# Gdap2 (Ganglioside-induced differentiation-associated-protein 2), Rattus norvegicus [Q66H63]

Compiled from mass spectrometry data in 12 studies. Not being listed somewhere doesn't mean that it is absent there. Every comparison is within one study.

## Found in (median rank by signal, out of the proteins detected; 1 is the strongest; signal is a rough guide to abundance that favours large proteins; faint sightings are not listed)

- PC12 cells | #1300 of 1900 (1 study)
- INS-1 832/13 cells | #2000 of 3200 (1 study)
- NR8383 cells | #2800 of 6000 (1 study)
- lateral septum | #2500 of 3800 (1 study)
- spinal cord | #3300 of 6000 (2 studies, 3000 to 3500)
- neurointermediate lobe of pituitary | #4000 of 7800 (1 study)
- INS-1 cells | #3300 of 5000 (1 study)
- bone marrow mesenchymal stromal cells | #4300 of 7300 (1 study)
- hippocampus | #5100 of 8500 (2 studies, 5000 to 5200)
- INS-1E cells | #6100 of 10000 (1 study)

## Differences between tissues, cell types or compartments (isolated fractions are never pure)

- membrane fraction vs total lysate, in Rattus norvegicus INS-1E cells: 1.7x higher (n=3)